Phyh Phytanoyl-CoA dioxygenase, peroxisomal in Mus musculus [O35386]

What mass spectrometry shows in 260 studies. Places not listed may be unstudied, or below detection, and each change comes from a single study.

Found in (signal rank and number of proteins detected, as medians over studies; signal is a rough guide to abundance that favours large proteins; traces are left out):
• hepatocytes	#410 of 5300 (4 studies, 280 to 1100)
• spinal cord stem cell cultures	#520 of 7700 (1 study)
• kidney tubules	#640 of 6100 (2 studies, 600 to 670)
• primary hepatocytes	#660 of 4900 (2 studies, 550 to 760)
• liver	#640 of 4300 (99 studies, middle half 520 to 880)
• kidney	#1300 of 5100 (27 studies, middle half 1000 to 1400)
• gastric epithelial cells	#1200 of 4400 (1 study)
• gonadal adipose tissue	#1600 of 6400 (1 study)
• kidney cortex	#860 of 1700 (1 study)
• cardiomyocytes	#1600 of 5800 (2 studies, 1200 to 2100)
• gonadal white adipocytes	#2000 of 7600 (1 study)
• lung fibroblasts	#2000 of 7100 (1 study)
• heart	#1600 of 4200 (26 studies, middle half 1300 to 1900)
• diaphragm	#1900 of 6100 (1 study)
• right ventricle	#1700 of 4900 (3 studies, 1400 to 2100)
• left ventricle	#1700 of 4800 (5 studies, 1300 to 2300)
• heart left ventricle	#1600 of 4200 (5 studies, 830 to 2100)
• brown adipose tissue	#1700 of 4600 (9 studies, middle half 1600 to 2200)
• lacrimal gland	#950 of 1500 (1 study)
• intestinal epithelial cells	#2400 of 7300 (1 study)
• colon epithelial cells	#2300 of 6800 (3 studies, 2100 to 3300)
• left atrium	#2100 of 5300 (2 studies, 1900 to 2200)
• stomach	#2500 of 7700 (3 studies, 1600 to 4500)
• right atrium	#2200 of 5500 (2 studies, 1800 to 2500)
• heart infarct border zone	#1600 of 2900 (1 study)
• small intestine	#2500 of 6000 (2 studies, 2200 to 2800)
• small intestine epithelium	#2100 of 4200 (2 studies, 1800 to 2400)
• intestine	#2800 of 7600 (3 studies, 2100 to 4600)
• adipose tissue	#2600 of 6500 (1 study)
• ovary	#2800 of 6900 (2 studies, 2100 to 3400)
• jejunum	#2700 of 6700 (2 studies, 2200 to 3200)
• astrocytes	#2800 of 6800 (2 studies, 2500 to 3100)
• epididymal white adipose tissue	#2500 of 5500 (4 studies, 2000 to 3100)
• soleus muscle	#2500 of 5000 (3 studies, 2300 to 2600)
• glomerulus	#2800 of 6100 (3 studies, 2500 to 4300)
• large intestine	#3100 of 7300 (1 study)
• nucleus pulposus	#2400 of 4300 (1 study)
• liver-recruited macrophages	#2500 of 4600 (1 study)
• cortical astrocytes	#3000 of 6500 (1 study)
• N9 microglia	#3100 of 6300 (1 study)
• mixed forebrain culture	#2300 of 3300 (1 study)
• subcutaneous adipose tissue	#3100 of 6200 (2 studies, 2500 to 3800)
• subcutaneous white adipose tissue	#3200 of 6100 (3 studies, 1900 to 3900)
• visceral adipose tissue	#3500 of 6300 (2 studies, 2600 to 4400)
• kidney glomerulus	#4300 of 8800 (1 study)
• MIN6 cells	#4200 of 8300 (1 study)
• embryonic stem cells	#3700 of 6200 (10 studies, middle half 3100 to 4100)
• Th17 cells	#3800 of 6000 (1 study)
• B cells	#4200 of 7500 (1 study)
• NSC-34 cells	#3900 of 6300 (1 study)
• testis	#4500 of 7200 (1 study)
• dorsal root ganglion	#5000 of 8800 (2 studies, 4900 to 5100)
• cortex	#4400 of 6700 (1 study)
• thalamus	#5100 of 8800 (1 study)
• colon epithelium (Mus musculus with Citrobacter rodentium)	#4300 of 6300 (1 study)
• brain	#4700 of 7500 (6 studies, 2300 to 6800)
• glomeruli	#5400 of 9700 (1 study)
• retina	#4700 of 7300 (1 study)
• fibroblasts	#4900 of 7900 (1 study)
• MH22a cells	#4400 of 6300 (1 study)
• bone marrow inflammatory monocytes	#4600 of 6700 (1 study)
• forebrain	#5000 of 7600 (1 study)
• bone marrow-derived macrophages	#5100 of 7800 (1 study)
• hippocampus	#5100 of 7700 (3 studies, 4300 to 5200)
• striatum	#5500 of 8800 (1 study)
• colon	#5500 of 8800 (3 studies, 5100 to 6800)
• Th2 cells	#5000 of 7200 (1 study)
• lung	#6400 of 9700 (1 study)

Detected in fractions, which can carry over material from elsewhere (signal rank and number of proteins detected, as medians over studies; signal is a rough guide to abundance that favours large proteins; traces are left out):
• liver, nuclear extract	#360 of 6500 (1 study)
• liver, mitochondria	#190 of 1600 (9 studies, middle half 96 to 240)
• liver, extracellular matrix	#360 of 2800 (1 study)
• liver, cytoplasm	#620 of 6600 (1 study)
• kidney, nuclear extract	#790 of 7200 (1 study)
• brown adipose tissue, mitochondria	#720 of 4300 (1 study)
• liver, membranes	#690 of 3500 (1 study)
• kidney, extracted fraction	#670 of 2300 (1 study)
• liver, post-nuclear supernatant	#940 of 3800 (1 study)
• mesothelial cells, membranes	#1800 of 6000 (1 study)

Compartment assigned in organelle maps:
• peroxisome	kidney, liver, tibialis anterior muscle
• mitochondrion (UniProt gives peroxisome)	RAW264.7 cells

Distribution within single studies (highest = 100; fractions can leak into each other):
• liver mitochondria 100, kidney mitochondria 13, heart mitochondria 1, brown adipose tissue mitochondria 1
• right ventricle 100, left ventricle 95, left atrium 40, right atrium 31
• liver 100, kidney 54, brain 15
• kidney 100
• blastocyst 100, morula 87, 8-cell embryo 49
• liver 100, kidney 61, brain 19
• liver 100, kidney 79, heart 29, stomach 24, down to lung 3

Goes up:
• MYCi361 vs untreated, both activated, in primary B cells from mouse lymph nodes: 3x (n=3)
• TLR9 ligand added vs none, in wild-type B cells stimulated with anti-IgM and anti-CD40, in splenic CD23+ B cells from mice, purified and stimulated in vitro: 1.9x (n=4)
• TLR9 ligand added vs none, in Rock1 knockout B cells stimulated with anti-IgM and anti-CD40, in splenic CD23+ B cells from mice, purified and stimulated in vitro: 1.7x (n=4)
• anti-CD40 + IL-4 (40 h) vs naive, in B cells purified from lymph nodes of adult C57BL/6 mice: 2.4x (n=3)
• anti-IgM + anti-CD40 + IL-4 (40 h) vs naive, in B cells purified from lymph nodes of adult C57BL/6 mice: 2.6x (n=3)
• anti-IgM + IL-4 (40 h) vs naive, in B cells purified from lymph nodes of adult C57BL/6 mice: 2.8x (n=3)
• voluntary wheel running vs sedentary, male mice at ZT4, in biceps femoris muscle of young mice: 1.9x (n=3)
• Dot1l knockout vs wild type, in mouse CD8 T cells activated and expanded in culture for 8 days: 1.6x (n=4)
• fish-oil omega-3 diet vs control high-fat diet, in muscle-specific Taz knockout, in gastrocnemius muscle of adult male mice: 1.6x (n=5)
• differentiated enterocyte-like state (Wnt inhibition with IWP-2) vs crypt-like state (Wnt stimulation with CHIR99021), in mini-gut organoids grown from mouse Lgr5+ intestinal stem cells in Matrigel: 2.7x (n=3)
• differentiated (Wnt inhibition, IWP-2) vs crypt-like (Wnt stimulation, CHIR99021), in mini-gut organoids grown in Matrigel from mouse Lgr5+ intestinal stem cells: 2.7x (n=3)
• 4 weeks vs 1 week of age, in kidney of C57BL/6J mice: 2.9x (n=10)
• NPLC0393 vs no NPLC0393, both with CCl4, in liver of male C57BL/6 mice: 1.9x (n=3)
• p62 T352A knock-in vs p62 wild type, both with hepatocyte Atg7 knockout, in cytoplasmic fraction of livers from 3-month-old C57BL/6 mice: 2.5x
• HCC recurrence vs no recurrence, in distant normal liver tissue of mice with hepatocellular carcinoma: 1.8x (n=7)
• Neisseria OMVs (50 µg/mL, 24 h) vs PBS, in mouse macrophages in culture: 1.6x (n=3)
• morula vs 8-cell embryo, in mouse oocytes and preimplantation embryos: 1.7x (n=3)
• beta-cell Vps41 knockout vs floxed control, in pancreatic islets of female mice: 2.1x (n=3)
• 24 h 2D culture of primary hepatocytes vs whole liver, in primary hepatocytes isolated from liver of adult male C57BL/6NTac mice and 2D-cultured vs liver of adult male C57BL/6NTac mice: 2.5x (n=8)
• IFN-γ activation vs resting, in phagosomes isolated from RAW264.7 mouse macrophages: quantified only in IFN-γ (n=3)
• dietary restriction vs ad libitum feeding, in small intestinal crypts of young mice: 1.7x (n=4)
• cold (5 °C) vs thermoneutral (30 °C), 3 weeks, in subcutaneous white adipose tissue of male C57BL/6J mice: 2.2x (n=5)
• NHWD870 (4 mg/kg, 3 weeks) vs untreated, in testis of six-week-old male C57 mice: 1.5x (n=3)

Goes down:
• anti-CD40 (40 h) vs naive, in B cells purified from lymph nodes of adult C57BL/6 mice: quantified only in naive (n=3)
• cold (6 °C) for 24 h vs thermoneutrality (30 °C), in crude mitochondrial fraction from brown adipose tissue of adult mice: 2x (n=3)
• cold (6 °C) for 7 days vs thermoneutrality (30 °C), in crude mitochondrial fraction from brown adipose tissue of adult mice: 1.7x (n=3)
• CD3/CD28 activation for 24 h vs non-stimulated, empty vector, in primary CD4+ T cells from mice transduced with an empty vector: 1.7x (n=4)
• CD3/CD28 activation for 48 h vs non-stimulated, empty vector, in primary CD4+ T cells from mice transduced with an empty vector: 2.1x (n=4)
• serum/LIF steady state vs 2iL ground state, in mouse E14Tg2a embryonic stem cells: 2.8x (n=3)
• 2iL to serum/LIF for 3 days vs 2iL, in mouse E14Tg2a embryonic stem cells: 1.9x (n=3)
• epiblast-like cells (48 h differentiation) vs naive embryonic stem cells, both wild type, in epiblast-like cells differentiated for 48 h from mouse J1 embryonic stem cells vs naive mouse J1 embryonic stem cells cultured in 2i/LIF: 1.6x (n=3)
• 72 h vs 0 h, in mouse embryonic stem cell-derived gastruloids: 1.7x (n=3)
• 120 h vs 0 h, in mouse embryonic stem cell-derived gastruloids: 1.5x (n=3)
• medium from Atg7 knockout adipocytes vs medium from wild type adipocytes, both on high-fat diet, in medium conditioned for 24 h by gonadal white adipose tissue adipocytes from high-fat-diet-fed mice: 2.5x (n=4)
• Ssbp1 knockout vs control, in ultrapure mitochondria isolated from hearts of 17-week-old mice: 1.6x (n=5)
• heterozygous Chchd10 mutant knock-in vs wild type, in heart tissue of mice: 1.3x (n=4)
• Pam3CSK4 priming then transfected Kdo2-lipid A vs untreated, in immortalized bone-marrow-derived macrophages from mice: 3.6x (n=3)
• unilateral ureteral obstruction vs sham operation, in kidney of adult mice: 65x (n=5)
• DEN-induced tumor vs saline-treated liver, in mitochondria isolated from liver of adult C3H/HeJ mice: 2.2x (n=8)
• Apc/Smad4 intestinal cancer cachexia vs wild-type littermates, males, in liver of C57BL/6N-background mice: 1.5x (n=2)
• SEKI melanoma xenograft cachexia vs tumour-free controls, males, in liver of BALB/c nude mice: 1.4x (n=2)
• CCl4 vs olive oil control, in liver of male C57BL/6 mice: 1.8x (n=3)
• NRF1 knockout vs control, in liver of adult C57BL/6 mice: 1.7x (n=12)
• hepatocyte Tsc1 knockout with RagA GTP vs wild type, in livers of adult female mice after 24 h fasting: 1.4x (n=4)
• Suox knockout vs wild type, in liver of mice: 2.3x (n=5)
• liver-specific Lonp1 knockout vs wild type, in liver of mice: 1.9x (n=3)
• hepatocyte-specific Atg7 knockout vs control, in cytoplasmic fraction of livers from 3-month-old C57BL/6 mice: 2.3x
• C26 tumour-bearing cachexia vs PBS control, both vehicle-treated, in liver of adult male CD2F1 mice: 2.3x (n=4)
• 32 °C vs 37 °C, both in 350 mOsm/l medium, in quiescent primary lung fibroblasts from mice, grown to confluence in culture: 1.7x (n=2)
• Pkp2 conditional knockout vs control, in right ventricle of mice: 1.3x (n=5)

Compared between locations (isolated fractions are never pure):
• kidney vs liver, in Mus musculus mitochondria: 7.3x lower (n=5)
• kidney vs brain, in Mus musculus: 3.6x higher (n=2)
• kidney vs brain, in Mus musculus: 3.2x higher (n=2)
• kidney vs liver, ZT4, in Mus musculus nuclear extract: 2.5x lower (n=3)
• kidney vs liver, ZT10, in Mus musculus nuclear extract: 3.8x lower (n=3)
• left atrium vs left ventricle, in heart tissue of mice: 2.3x lower (n=3)
• liver vs heart, in Mus musculus mitochondria: 78x higher (n=5)
• lobule layer 8 vs lobule layer 1, in hepatocytes sorted by CD73 and E-cadherin from mouse liver: 1.9x lower (n=5)
• liver vs brain, in Mus musculus: 6.6x higher (n=2)
• liver vs brain, in Mus musculus: 5.3x higher (n=2)
• lung vs kidney, in Mus musculus: quantified only in kidney (n=3)
• lung vs liver, ZT7, in Mus musculus nuclear extract: 80x lower (n=3)
• lung vs liver, ZT10, in Mus musculus nuclear extract: 86x lower (n=3)
• right atrium vs right ventricle, in heart tissue of mice: 3.2x lower (n=3)